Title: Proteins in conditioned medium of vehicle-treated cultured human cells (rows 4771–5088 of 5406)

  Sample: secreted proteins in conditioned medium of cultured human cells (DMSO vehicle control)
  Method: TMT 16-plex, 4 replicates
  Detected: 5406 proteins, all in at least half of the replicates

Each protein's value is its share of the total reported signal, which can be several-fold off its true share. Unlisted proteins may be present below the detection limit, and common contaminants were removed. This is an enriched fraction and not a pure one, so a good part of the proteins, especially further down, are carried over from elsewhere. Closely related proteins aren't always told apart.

symbol,protein_id,description,share (ppm),usual_location
MAP3K3,Q99759,Mitogen-activated protein kinase kinase kinase 3,3,
DTNA,Q9Y4J8,Dystrobrevin alpha,3,cytoplasm and synapse
MPHOSPH8,Q99549,M-phase phosphoprotein 8,3,nucleus and chromosome
BMPR2,Q13873,Bone morphogenetic protein receptor type-2,3,cell membrane
VIPR1,P32241,Vasoactive intestinal polypeptide receptor 1,3,cell membrane
INTS5,Q6P9B9,Integrator complex subunit 5,3,nucleus and cytoplasm
PLA2G4A,P47712,Cytosolic phospholipase A2,3,cytoplasm and Golgi
CCDC167,Q9P0B6,Coiled-coil domain-containing protein 167,3,membrane
DMXL1,Q9Y485,DmX-like protein 1,3,
POLA2,Q14181,DNA polymerase alpha subunit B,3,nucleus
PIP5K1A,Q99755,Phosphatidylinositol 4-phosphate 5-kinase type-1 alpha,3,cell membrane and cytoplasm
BRD3,Q15059,Bromodomain-containing protein 3,3,nucleus and chromosome
CCDC126,Q96EE4,Coiled-coil domain-containing protein 126,3,secreted
HLTF,Q14527,Helicase-like transcription factor,3,cytoplasm and nucleus
PPP6R1,Q9UPN7,Serine/threonine-protein phosphatase 6 regulatory subunit 1,3,cytoplasm
TSC22D1,Q15714,TSC22 domain family protein 1,3,cytoplasm and nucleus
ARHGAP21,Q5T5U3,Rho GTPase-activating protein 21,2.9,Golgi and cell junction
APAF1,O14727,Apoptotic protease-activating factor 1,2.9,cytoplasm
METTL16,Q86W50,RNA N(6)-adenosine-methyltransferase METTL16,2.9,nucleus and cytoplasm
JTB,O76095,Protein JTB,2.9,membrane and mitochondrion
BECN1,Q14457,Beclin-1,2.9,cytoplasm and Golgi
SLC12A7,Q9Y666,Solute carrier family 12 member 7,2.9,cell membrane
COX17,Q14061,Cytochrome c oxidase copper chaperone,2.9,mitochondrion and cytoplasm
SETD1A,O15047,Histone-lysine N-methyltransferase SETD1A,2.9,nucleus and chromosome
ARID4A,P29374,AT-rich interactive domain-containing protein 4A,2.9,nucleus
GLE1,Q53GS7,mRNA export factor GLE1,2.9,nucleus and cytoplasm
DCAF8,Q5TAQ9,DDB1- and CUL4-associated factor 8,2.9,nucleus and cytoplasm
NTPCR,Q9BSD7,Cancer-related nucleoside-triphosphatase,2.9,
MTMR14,Q8NCE2,"Phosphatidylinositol-3,5-bisphosphate 3-phosphatase MTMR14",2.9,cytoplasm
LENG8,Q96PV6,Leukocyte receptor cluster member 8,2.9,
CEP131,Q9UPN4,Centrosomal protein of 131 kDa,2.9,cytoplasm and cytoskeleton
RAB29,O14966,Ras-related protein Rab-7L1,2.9,cell membrane and cytoplasm
ARHGAP45,Q92619,Rho GTPase-activating protein 45,2.9,cytoplasm and cell projection
ASAP2,O43150,"Arf-GAP with SH3 domain, ANK repeat and PH domain-containing protein 2",2.9,cytoplasm and Golgi
KATNA1,O75449,Katanin p60 ATPase-containing subunit A1,2.9,cytoplasm and midbody
MCRS1,Q96EZ8,Microspherule protein 1,2.9,nucleus and nucleolus
MAP3K7,O43318,Mitogen-activated protein kinase kinase kinase 7,2.9,cytoplasm and cell membrane
SPAG1,Q07617,Sperm-associated antigen 1,2.9,cytoplasm and dynein axonemal particle
GATD1,Q8NB37,Glutamine amidotransferase-like class 1 domain-containing protein 1,2.9,secreted and early endosome
PTER,Q96BW5,N-acetyltaurine hydrolase,2.9,cytoplasm and cytosol
NUDT6,P53370,Nucleoside diphosphate-linked moiety X motif 6,2.9,cytoplasm and nucleus
WDR41,Q9HAD4,WD repeat-containing protein 41,2.9,cytoplasm
DAPK3,O43293,Death-associated protein kinase 3,2.9,nucleus and pml body
CDR2,Q01850,Cerebellar degeneration-related protein 2,2.9,
MEAF6,Q9HAF1,Chromatin modification-related protein MEAF6,2.9,nucleus and nucleolus
PEX5,P50542,Peroxisomal targeting signal 1 receptor,2.9,cytoplasm and cytosol
VAV2,P52735,Guanine nucleotide exchange factor VAV2,2.9,
DNAJB14,Q8TBM8,DnaJ homolog subfamily B member 14,2.9,endoplasmic reticulum and nucleus
YBEY,P58557,Endoribonuclease YbeY,2.9,nucleus
MISP,Q8IVT2,Mitotic interactor and substrate of PLK1,2.9,cell junction and focal adhesion
PLSCR4,Q9NRQ2,Phospholipid scramblase 4,2.9,cell membrane and nucleus
GTF2E2,P29084,Transcription initiation factor IIE subunit beta,2.9,nucleus
USE1,Q9NZ43,Vesicle transport protein USE1,2.9,endoplasmic reticulum
PANK2,Q9BZ23,"Pantothenate kinase 2, mitochondrial",2.9,mitochondrion and nucleus
INTS12,Q96CB8,Integrator complex subunit 12,2.8,nucleus
PIN4,Q9Y237,Peptidyl-prolyl cis-trans isomerase NIMA-interacting 4,2.8,nucleus and nucleolus
SLC39A6,Q13433,Zinc transporter ZIP6,2.8,cell membrane and cell projection
GNL1,P36915,Guanine nucleotide-binding protein-like 1,2.8,
TBC1D20,Q96BZ9,TBC1 domain family member 20,2.8,membrane
GTPBP6,O43824,Putative GTP-binding protein 6,2.8,
MCM3AP,O60318,Germinal-center associated nuclear protein,2.8,nucleus and nuclear pore complex
HSD17B8,Q92506,(3R)-3-hydroxyacyl-CoA dehydrogenase,2.8,mitochondrion
CEPT1,Q9Y6K0,Choline/ethanolaminephosphotransferase 1,2.8,endoplasmic reticulum and nucleus
GPX4,P36969,Phospholipid hydroperoxide glutathione peroxidase GPX4,2.8,mitochondrion and cytoplasm
LRSAM1,Q6UWE0,E3 ubiquitin-protein ligase LRSAM1,2.8,cytoplasm
NFIC,P08651,Nuclear factor 1 C-type,2.8,nucleus
SSU72,Q9NP77,RNA polymerase II subunit A C-terminal domain phosphatase SSU72,2.8,nucleus and cytoplasm
ZC3HAV1L,Q96H79,Zinc finger CCCH-type antiviral protein 1-like,2.8,
VPS4B,O75351,Vacuolar protein sorting-associated protein 4B,2.8,late endosome membrane
MIOS,Q9NXC5,GATOR2 complex protein MIOS,2.8,lysosome
NOL10,Q9BSC4,Nucleolar protein 10,2.8,nucleus and nucleolus
DNAJB2,P25686,DnaJ homolog subfamily B member 2,2.8,cytoplasm and nucleus
RALGAPB,Q86X10,Ral GTPase-activating protein subunit beta,2.8,
KIAA1143,Q96AT1,Uncharacterized protein KIAA1143,2.8,
ATRAID,Q6UW56,All-trans retinoic acid-induced differentiation factor,2.8,nucleus and cell membrane
NRSN2,Q9GZP1,Neurensin-2,2.8,membrane
IP6K1,Q92551,Inositol hexakisphosphate kinase 1,2.8,cytoplasm and nucleus
RP9,Q8TA86,Retinitis pigmentosa 9 protein,2.8,nucleus
USP24,Q9UPU5,Ubiquitin carboxyl-terminal hydrolase 24,2.8,
HINT3,Q9NQE9,Adenosine 5'-monophosphoramidase HINT3,2.8,cytoplasm and nucleus
FHIP2A,Q5W0V3,FHF complex subunit HOOK interacting protein 2A,2.8,
SH3D19,Q5HYK7,SH3 domain-containing protein 19,2.7,cytoplasm and nucleus
RPS15,P62841,Small ribosomal subunit protein uS19,2.7,cytoplasm
TLE4,Q04727,Transducin-like enhancer protein 4,2.7,nucleus
TOX4,O94842,TOX high mobility group box family member 4,2.7,nucleus and chromosome
ATG9A,Q7Z3C6,Autophagy-related protein 9A,2.7,preautophagosomal structure membrane and cytoplasmic vesicle
TDP1,Q9NUW8,Tyrosyl-DNA phosphodiesterase 1,2.7,nucleus and cytoplasm
AMACR,Q9UHK6,Alpha-methylacyl-CoA racemase,2.7,peroxisome and mitochondrion
ZHX3,Q9H4I2,Zinc fingers and homeoboxes protein 3,2.7,nucleus
SMC5,Q8IY18,Structural maintenance of chromosomes protein 5,2.7,nucleus and chromosome
ZMYM2,Q9UBW7,Zinc finger MYM-type protein 2,2.7,nucleus
ATF6,P18850,Cyclic AMP-dependent transcription factor ATF-6 alpha,2.7,endoplasmic reticulum and Golgi
PAK1,Q13153,Serine/threonine-protein kinase PAK 1,2.7,cytoplasm and cell junction
PMM1,Q92871,Phosphomannomutase 1,2.7,cytoplasm
RECQL,P46063,ATP-dependent DNA helicase Q1,2.7,nucleus
BACH1,O14867,Transcription regulator protein BACH1,2.7,nucleus
UCKL1,Q9NWZ5,Uridine-cytidine kinase-like 1,2.7,cytoplasm and nucleus
TLCD3A,Q8TBR7,TLC domain-containing protein 3A,2.7,cell membrane
SMIM13,P0DJ93,Small integral membrane protein 13,2.7,membrane
UBFD1,O14562,Ubiquitin domain-containing protein UBFD1,2.7,
ELF1,P32519,ETS-related transcription factor Elf-1,2.7,nucleus
PFKFB3,Q16875,"6-phosphofructo-2-kinase/fructose-2,6-bisphosphatase 3",2.7,
FBXL17,Q9UF56,F-box/LRR-repeat protein 17,2.7,cytoplasm and nucleus
PEX6,Q13608,Peroxisomal ATPase PEX6,2.7,cytoplasm and cytosol
CASP6,P55212,Caspase-6,2.7,cytoplasm and nucleus
TCAF1,Q9Y4C2,TRPM8 channel-associated factor 1,2.7,cell membrane
RHBDF1,Q96CC6,Inactive rhomboid protein 1,2.7,endoplasmic reticulum and Golgi
ENTPD5,O75356,Nucleoside diphosphate phosphatase ENTPD5,2.7,endoplasmic reticulum and secreted
CAPN5,O15484,Calpain-5,2.6,
CCDC97,Q96F63,Coiled-coil domain-containing protein 97,2.6,nucleus
MAU2,Q9Y6X3,MAU2 chromatid cohesion factor homolog,2.6,nucleus and nucleoplasm
ERG28,Q9UKR5,Ergosterol biosynthetic protein 28 homolog,2.6,endoplasmic reticulum
GTF3C5,Q9Y5Q8,General transcription factor 3C polypeptide 5,2.6,nucleus
SH2D4A,Q9H788,SH2 domain-containing protein 4A,2.6,cytoplasm
NDUFA12,Q9UI09,NADH dehydrogenase [ubiquinone] 1 alpha subcomplex subunit 12,2.6,mitochondrion
BUB1B,O60566,Mitotic checkpoint serine/threonine-protein kinase BUB1 beta,2.6,cytoplasm and nucleus
CHUK,O15111,Inhibitor of nuclear factor kappa-B kinase subunit alpha,2.6,cytoplasm and nucleus
SNX17,Q15036,Sorting nexin-17,2.6,cytoplasm and early endosome
NSMCE4A,Q9NXX6,Non-structural maintenance of chromosomes element 4 homolog A,2.6,nucleus and chromosome
RETREG2,Q8NC44,Reticulophagy regulator 2,2.6,endoplasmic reticulum
DTX3L,Q8TDB6,E3 ubiquitin-protein ligase DTX3L,2.6,cytoplasm and nucleus
NUP54,Q7Z3B4,Nucleoporin p54,2.6,nucleus and nuclear pore complex
PRMT3,O60678,Protein arginine N-methyltransferase 3,2.6,cytoplasm and cytosol
KTI12,Q96EK9,Protein KTI12 homolog,2.6,
CADM4,Q8NFZ8,Cell adhesion molecule 4,2.6,membrane
MAP3K4,Q9Y6R4,Mitogen-activated protein kinase kinase kinase 4,2.6,cytoplasm and perinuclear region
METTL2A,Q96IZ6,tRNA N(3)-cytidine methyltransferase METTL2A,2.6,cytoplasm
ANK3,Q12955,Ankyrin-3,2.6,cytoplasm and cytoskeleton
TFCP2,Q12800,Alpha-globin transcription factor CP2,2.6,nucleus
NCBP3,Q53F19,Nuclear cap-binding protein subunit 3,2.6,nucleus and cytoplasm
ELL,P55199,RNA polymerase II elongation factor ELL,2.6,nucleus and cajal body
GPX1,P07203,Glutathione peroxidase 1,2.6,cytoplasm and mitochondrion
WDR26,Q9H7D7,WD repeat-containing protein 26,2.6,cytoplasm and nucleus
NLRX1,Q86UT6,NLR family member X1,2.6,mitochondrion
ALAS1,P13196,"5-aminolevulinate synthase, non-specific, mitochondrial",2.6,mitochondrion
WDR75,Q8IWA0,WD repeat-containing protein 75,2.6,nucleus and nucleolus
DHRS13,Q6UX07,Dehydrogenase/reductase SDR family member 13,2.6,secreted
SNIP1,Q8TAD8,Smad nuclear-interacting protein 1,2.6,nucleus
DDX18,Q9NVP1,ATP-dependent RNA helicase DDX18,2.6,nucleus and nucleolus
TNRC6B,Q9UPQ9,Trinucleotide repeat-containing gene 6B protein,2.5,cytoplasm and p-body
MICU3,Q86XE3,"Calcium uptake protein 3, mitochondrial",2.5,mitochondrion
RC3H1,Q5TC82,Roquin-1,2.5,cytoplasm and p-body
TBC1D22B,Q9NU19,TBC1 domain family member 22B,2.5,
HEATR3,Q7Z4Q2,HEAT repeat-containing protein 3,2.5,
NCAPH2,Q6IBW4,Condensin-2 complex subunit H2,2.5,nucleus and chromosome
PIK3CD,O00329,"Phosphatidylinositol 4,5-bisphosphate 3-kinase catalytic subunit delta isoform",2.5,cytoplasm
PKP4,Q99569,Plakophilin-4,2.5,cell junction and desmosome
HPS3,Q969F9,BLOC-2 complex member HPS3,2.5,cytoplasm and cytosol
TONSL,Q96HA7,Tonsoku-like protein,2.5,nucleus and chromosome
WDR74,Q6RFH5,WD repeat-containing protein 74,2.5,nucleus and nucleolus
USP48,Q86UV5,Ubiquitin carboxyl-terminal hydrolase 48,2.5,cytoplasm and nucleus
RSL24D1,Q9UHA3,Probable ribosome biogenesis protein RLP24,2.5,nucleus and nucleolus
COQ8B,Q96D53,"Atypical kinase COQ8B, mitochondrial",2.5,mitochondrion and cytoplasm
MDC1,Q14676,Mediator of DNA damage checkpoint protein 1,2.5,nucleus and chromosome
ISCA1,Q9BUE6,"Iron-sulfur cluster assembly 1 homolog, mitochondrial",2.5,mitochondrion
FTSJ1,Q9UET6,tRNA (cytidine(32)/guanosine(34)-2'-O)-methyltransferase,2.5,cytoplasm and nucleus
SPTLC3,Q9NUV7,Serine palmitoyltransferase 3,2.5,endoplasmic reticulum
BAG1,Q99933,BAG family molecular chaperone regulator 1,2.5,nucleus and cytoplasm
COQ6,Q9Y2Z9,"Ubiquinone biosynthesis monooxygenase COQ6, mitochondrial",2.5,mitochondrion and Golgi
SPIRE1,Q08AE8,Protein spire homolog 1,2.5,cytoplasm and cytoskeleton
VPS37C,A5D8V6,Vacuolar protein sorting-associated protein 37C,2.4,late endosome membrane
PDCD11,Q14690,Protein RRP5 homolog,2.4,nucleus and nucleolus
RCSD1,Q6JBY9,CapZ-interacting protein,2.4,
PIP4P1,Q86T03,"Type 1 phosphatidylinositol 4,5-bisphosphate 4-phosphatase",2.4,late endosome membrane and lysosome
ASAP1,Q9ULH1,"Arf-GAP with SH3 domain, ANK repeat and PH domain-containing protein 1",2.4,cytoplasm and membrane
LPCAT4,Q643R3,Lysophospholipid acyltransferase LPCAT4,2.4,endoplasmic reticulum
SLC4A1AP,Q9BWU0,Kanadaptin,2.4,nucleus and cytoplasm
FBLIM1,Q8WUP2,Filamin-binding LIM protein 1,2.4,cell junction and focal adhesion
RILP,Q96NA2,Rab-interacting lysosomal protein,2.4,late endosome membrane and lysosome
SETMAR,Q53H47,Histone-lysine N-methyltransferase SETMAR,2.4,nucleus and chromosome
ARID4B,Q4LE39,AT-rich interactive domain-containing protein 4B,2.4,nucleus and cytoplasm
NTMT1,Q9BV86,N-terminal Xaa-Pro-Lys N-methyltransferase 1,2.4,nucleus
G6PC3,Q9BUM1,Glucose-6-phosphatase 3,2.4,endoplasmic reticulum
PBRM1,Q86U86,Protein polybromo-1,2.4,nucleus
COQ5,Q5HYK3,"2-methoxy-6-polyprenyl-1,4-benzoquinol methylase, mitochondrial",2.4,mitochondrion
STIM2,Q9P246,Stromal interaction molecule 2,2.4,endoplasmic reticulum
PIK3C3,Q8NEB9,Phosphatidylinositol 3-kinase catalytic subunit type 3,2.4,midbody and late endosome
RMI1,Q9H9A7,RecQ-mediated genome instability protein 1,2.4,nucleus
TMEM63B,Q5T3F8,Mechanosensitive cation channel TMEM63B,2.4,cell membrane and endoplasmic reticulum
ALDH3B1,P43353,Aldehyde dehydrogenase family 3 member B1,2.4,cell membrane
DCTPP1,Q9H773,dCTP pyrophosphatase 1,2.4,mitochondrion and nucleus
SLC7A6OS,Q96CW6,Probable RNA polymerase II nuclear localization protein SLC7A6OS,2.4,cytoplasm and nucleus
MRPL53,Q96EL3,Large ribosomal subunit protein mL53,2.4,mitochondrion
XRN1,Q8IZH2,5'-3' exoribonuclease 1,2.4,cytoplasm
PLPP1,O14494,Phospholipid phosphatase 1,2.4,cell membrane and apical cell membrane
NOC2L,Q9Y3T9,Nucleolar complex protein 2 homolog,2.4,nucleus and nucleoplasm
GPKOW,Q92917,G-patch domain and KOW motifs-containing protein,2.4,nucleus
ACVR1,Q04771,Activin receptor type-1,2.4,membrane
OSTM1,Q86WC4,Osteopetrosis-associated transmembrane protein 1,2.4,lysosome
TMUB2,Q71RG4,Transmembrane and ubiquitin-like domain-containing protein 2,2.3,membrane
NUP42,O15504,Nucleoporin NUP42,2.3,nucleus and nuclear pore complex
F2R,P25116,Proteinase-activated receptor 1,2.3,cell membrane
WWP2,O00308,NEDD4-like E3 ubiquitin-protein ligase WWP2,2.3,nucleus
RAD18,Q9NS91,E3 ubiquitin-protein ligase RAD18,2.3,nucleus and cytoplasm
POLR3A,O14802,DNA-directed RNA polymerase III subunit RPC1,2.3,nucleus and cytoplasm
TRABD,Q9H4I3,TraB domain-containing protein,2.3,
DENND10P1,Q6NSW5,Putative DENN domain-containing protein 10 B,2.3,late endosome
HDAC3,O15379,Histone deacetylase 3,2.3,nucleus and chromosome
CYTH3,O43739,Cytohesin-3,2.3,cytoplasm and cytosol
ERCC1,P07992,DNA excision repair protein ERCC-1,2.3,nucleus and cytoplasm
TRIM5,Q9C035,Tripartite motif-containing protein 5,2.3,cytoplasm and nucleus
GNA15,P30679,Guanine nucleotide-binding protein subunit alpha-15,2.3,
USP16,Q9Y5T5,Ubiquitin carboxyl-terminal hydrolase 16,2.3,nucleus and cytoplasm
PXMP2,Q9NR77,Peroxisomal membrane protein 2,2.3,peroxisome
TMEM163,Q8TC26,Transmembrane protein 163,2.3,cytoplasmic vesicle and secretory vesicle
SCAF8,Q9UPN6,SR-related and CTD-associated factor 8,2.3,nucleus
BUD23,O43709,18S rRNA (guanine-N(7))-methyltransferase,2.3,nucleus and nucleoplasm
BLOC1S3,Q6QNY0,Biogenesis of lysosome-related organelles complex 1 subunit 3,2.3,cytoplasm
PRPF38B,Q5VTL8,Pre-mRNA-splicing factor 38B,2.3,nucleus
IBTK,Q9P2D0,Inhibitor of Bruton tyrosine kinase,2.3,cytoplasm and membrane
GSDMA,Q96QA5,Gasdermin-A,2.3,cytoplasm and perinuclear region
STRIP1,Q5VSL9,Striatin-interacting protein 1,2.3,cytoplasm
MOCS3,O95396,Adenylyltransferase and sulfurtransferase MOCS3,2.3,cytoplasm and cytosol
SDF2L1,Q9HCN8,Stromal cell-derived factor 2-like protein 1,2.3,endoplasmic reticulum
SLC25A25,Q6KCM7,Mitochondrial adenyl nucleotide antiporter SLC25A25,2.3,mitochondrion
ALDH5A1,P51649,"Succinate-semialdehyde dehydrogenase, mitochondrial",2.3,mitochondrion
LAMTOR4,Q0VGL1,Ragulator complex protein LAMTOR4,2.3,lysosome
SUMF1,Q8NBK3,Formylglycine-generating enzyme,2.2,endoplasmic reticulum
PNPLA4,P41247,Patatin-like phospholipase domain-containing protein 4,2.2,mitochondrion
AFG2B,Q9BVQ7,ATPase family gene 2 protein homolog B,2.2,cytoplasm and cytoskeleton
POLE4,Q9NR33,DNA polymerase epsilon subunit 4,2.2,nucleus
ARMC9,Q7Z3E5,LisH domain-containing protein ARMC9,2.2,cytoplasm and cytoskeleton
CDC16,Q13042,Cell division cycle protein 16 homolog,2.2,cytoplasm and cytoskeleton
TDRD3,Q9H7E2,Tudor domain-containing protein 3,2.2,cytoplasm and nucleus
APPL1,Q9UKG1,DCC-interacting protein 13-alpha,2.2,early endosome membrane and nucleus
GCSH,P23434,"Glycine cleavage system H protein, mitochondrial",2.2,mitochondrion
FAM107B,Q9H098,Protein FAM107B,2.2,
SEC24B,O95487,Protein transport protein Sec24B,2.2,cytoplasmic vesicle and copii-coated vesicle membrane
CHMP4A,Q9BY43,Charged multivesicular body protein 4a,2.2,cytoplasmic vesicle membrane and late endosome membrane
PPP1R37,O75864,Protein phosphatase 1 regulatory subunit 37,2.2,
MGLL,Q99685,Monoglyceride lipase,2.2,cytoplasm and cytosol
PARP14,Q460N5,Protein mono-ADP-ribosyltransferase PARP14,2.2,nucleus and cytoplasm
ECSIT,Q9BQ95,"Evolutionarily conserved signaling intermediate in Toll pathway, mitochondrial",2.2,cytoplasm and nucleus
BCAS3,Q9H6U6,BCAS3 microtubule associated cell migration factor,2.2,nucleus and cytoplasm
SLC27A3,Q5K4L6,Long-chain fatty acid transport protein 3,2.2,mitochondrion
DPCD,Q9BVM2,Protein DPCD,2.2,
CMTM3,Q96MX0,CKLF-like MARVEL transmembrane domain-containing protein 3,2.1,membrane
POLR3C,Q9BUI4,DNA-directed RNA polymerase III subunit RPC3,2.1,nucleus
TXNDC9,O14530,Thioredoxin domain-containing protein 9,2.1,cytoplasm and nucleus
HEXIM2,Q96MH2,Protein HEXIM2,2.1,nucleus
EDEM3,Q9BZQ6,ER degradation-enhancing alpha-mannosidase-like protein 3,2.1,endoplasmic reticulum
ARK2N,Q96B23,Protein ARK2N,2.1,nucleus
EBAG9,O00559,Receptor-binding cancer antigen expressed on SiSo cells,2.1,Golgi
OSBPL11,Q9BXB4,Oxysterol-binding protein-related protein 11,2.1,late endosome membrane and Golgi
TMEM104,Q8NE00,Transmembrane protein 104,2.1,membrane
RSRC2,Q7L4I2,Arginine/serine-rich coiled-coil protein 2,2.1,
ZGPAT,Q8N5A5,Zinc finger CCCH-type with G patch domain-containing protein,2.1,nucleus
OAS1,P00973,2'-5'-oligoadenylate synthase 1,2.1,cytoplasm and mitochondrion
SIRT2,Q8IXJ6,NAD-dependent protein deacetylase sirtuin-2,2.1,nucleus and cytoplasm
ZC3H7A,Q8IWR0,Zinc finger CCCH domain-containing protein 7A,2.1,nucleus
WDR45,Q9Y484,WD repeat domain phosphoinositide-interacting protein 4,2.1,preautophagosomal structure and cytoplasm
N4BP1,O75113,NEDD4-binding protein 1,2.1,cytoplasm and cytosol
LRRC57,Q8N9N7,Leucine-rich repeat-containing protein 57,2.1,membrane
OGT,O15294,UDP-N-acetylglucosamine--peptide N-acetylglucosaminyltransferase 110 kDa subunit,2.1,nucleus and cytoplasm
MAGI1,Q96QZ7,"Membrane-associated guanylate kinase, WW and PDZ domain-containing protein 1",2.1,cell junction and tight junction
PPP1R14B,Q96C90,Protein phosphatase 1 regulatory subunit 14B,2.1,cytoplasm
PSME3IP1,Q9GZU8,PSME3-interacting protein,2.1,nucleus
PRKAG1,P54619,5'-AMP-activated protein kinase subunit gamma-1,2.1,
MIGA1,Q8NAN2,Mitoguardin 1,2.1,mitochondrion
AGPAT2,O15120,1-acyl-sn-glycerol-3-phosphate acyltransferase beta,2.1,endoplasmic reticulum
TCF25,Q9BQ70,Ribosome quality control complex subunit TCF25,2.1,nucleus and cytoplasm
INO80C,Q6PI98,INO80 complex subunit C,2.1,nucleus
PRELID3B,Q9Y3B1,PRELI domain containing protein 3B,2.1,
NUBP1,P53384,Cytosolic Fe-S cluster assembly factor NUBP1,2,cytoplasm and nucleus
CROT,Q9UKG9,Peroxisomal carnitine O-octanoyltransferase,2,peroxisome
DRAP1,Q14919,Dr1-associated corepressor,2,nucleus
RIOK3,O14730,Serine/threonine-protein kinase RIO3,2,cytoplasm
ZMAT5,Q9UDW3,Zinc finger matrin-type protein 5,2,nucleus
RCL1,Q9Y2P8,RNA 3'-terminal phosphate cyclase-like protein,2,nucleus and nucleolus
TMEM181,Q9P2C4,Transmembrane protein 181,2,membrane
CDC42EP4,Q9H3Q1,Cdc42 effector protein 4,2,endomembrane system and cytoplasm
OAS3,Q9Y6K5,2'-5'-oligoadenylate synthase 3,2,cytoplasm and nucleus
BIRC2,Q13490,Baculoviral IAP repeat-containing protein 2,2,cytoplasm and nucleus
RIOK1,Q9BRS2,Serine/threonine-protein kinase RIO1,2,cytoplasm and cytosol
HOMER3,Q9NSC5,Homer protein homolog 3,2,cytoplasm and postsynaptic density
SETDB1,Q15047,Histone-lysine N-methyltransferase SETDB1,2,nucleus and cytoplasm
RBCK1,Q9BYM8,RanBP-type and C3HC4-type zinc finger-containing protein 1,2,
LIPH,Q8WWY8,Lipase member H,2,secreted and cell membrane
YAP1,P46937,Transcriptional coactivator YAP1,2,cytoplasm and nucleus
CUSTOS,Q96C57,Protein CUSTOS,2,nucleus
MPDZ,O75970,Multiple PDZ domain protein,2,cell membrane and apical cell membrane
LRATD2,Q96KN1,Protein LRATD2,2,
DHX32,Q7L7V1,Putative pre-mRNA-splicing factor ATP-dependent RNA helicase DHX32,1.9,nucleus and mitochondrion
RPL7L1,Q6DKI1,Ribosomal protein uL30-like,1.9,
VKORC1,Q9BQB6,Vitamin K epoxide reductase complex subunit 1,1.9,endoplasmic reticulum
MED6,O75586,Mediator of RNA polymerase II transcription subunit 6,1.9,nucleus
CYBC1,Q9BQA9,Cytochrome b-245 chaperone 1,1.9,endoplasmic reticulum
OASL,Q15646,2'-5'-oligoadenylate synthase-like protein,1.9,nucleus and nucleolus
EDC3,Q96F86,Enhancer of mRNA-decapping protein 3,1.9,cytoplasm and p-body
MRPL14,Q6P1L8,Large ribosomal subunit protein uL14m,1.9,mitochondrion
SPAG5,Q96R06,Sperm-associated antigen 5,1.9,cytoplasm and cytoskeleton
IFT56,A0AVF1,Intraflagellar transport protein 56,1.9,cell projection and cilium
ABCC5,O15440,ATP-binding cassette sub-family C member 5,1.9,basolateral cell membrane and Golgi
JPH1,Q9HDC5,Junctophilin-1,1.9,cell membrane and endoplasmic reticulum
RAPGEF6,Q8TEU7,Rap guanine nucleotide exchange factor 6,1.9,cytoplasm and cell membrane
CHCHD2,Q9Y6H1,Coiled-coil-helix-coiled-coil-helix domain-containing protein 2,1.9,nucleus and mitochondrion
PRR11,Q96HE9,Proline-rich protein 11,1.9,cytoplasm and nucleus
ATP13A3,Q9H7F0,Polyamine-transporting ATPase 13A3,1.9,recycling endosome membrane and early endosome membrane
RMND1,Q9NWS8,Required for meiotic nuclear division protein 1 homolog,1.9,mitochondrion
CNTNAP3,Q9BZ76,Contactin-associated protein-like 3,1.9,cell membrane and secreted
ATP6V1H,Q9UI12,V-type proton ATPase subunit H,1.9,cytoplasmic vesicle and clathrin-coated vesicle membrane
CLMN,Q96JQ2,Calmin,1.9,membrane
FYTTD1,Q96QD9,UAP56-interacting factor,1.9,nucleus and nucleoplasm
ABHD6,Q9BV23,Monoacylglycerol lipase ABHD6,1.8,late endosome membrane and lysosome
UNC119,Q13432,Protein unc-119 homolog A,1.8,cytoplasm and cytoskeleton
SMARCD1,Q96GM5,SWI/SNF-related matrix-associated actin-dependent regulator of chromatin subfamily D member 1,1.8,nucleus
DDX10,Q13206,Probable ATP-dependent RNA helicase DDX10,1.8,cytoplasm and nucleus
TRAPPC10,P48553,Trafficking protein particle complex subunit 10,1.8,Golgi
LCOR,Q96JN0,Ligand-dependent corepressor,1.8,nucleus
ATP9B,O43861,Probable phospholipid-transporting ATPase IIB,1.8,Golgi
SNX33,Q8WV41,Sorting nexin-33,1.8,cytoplasm and cytosol
RRP15,Q9Y3B9,RRP15-like protein,1.8,
CACUL1,Q86Y37,CDK2-associated and cullin domain-containing protein 1,1.8,
GDAP1,Q8TB36,Ganglioside-induced differentiation-associated protein 1,1.8,mitochondrion and cytoplasm
DHX33,Q9H6R0,ATP-dependent RNA helicase DHX33,1.8,nucleus and nucleolus
LEO1,Q8WVC0,RNA polymerase-associated protein LEO1,1.8,nucleus
TAF6L,Q9Y6J9,TAF6-like RNA polymerase II p300/CBP-associated factor-associated factor 65 kDa subunit 6L,1.8,nucleus
C1orf198,Q9H425,Uncharacterized protein C1orf198,1.8,cytoplasm